CERK1, Chitin elicitor receptor kinase 1 in Oryza sativa

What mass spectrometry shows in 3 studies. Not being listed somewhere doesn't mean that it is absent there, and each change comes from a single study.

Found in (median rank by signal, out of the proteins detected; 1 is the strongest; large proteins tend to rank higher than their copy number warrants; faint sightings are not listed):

* leaf (Oryza sativa with Magnaporthe oryzae)  #900 of 2300 (1 study)
* shoot  #2300 of 4300 (1 study)
* shoot (Oryza sativa with Rhizoctonia solani)  #2400 of 4300 (1 study)
* leaf  #3000 of 5400 (2 studies, 1300 to 4800)

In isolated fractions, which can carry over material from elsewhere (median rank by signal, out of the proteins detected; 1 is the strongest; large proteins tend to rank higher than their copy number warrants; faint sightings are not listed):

* shoot, extracellular vesicles  #600 of 3900 (1 study)
* shoot, extracellular vesicles (Oryza sativa with Rhizoctonia solani)  #640 of 3300 (1 study)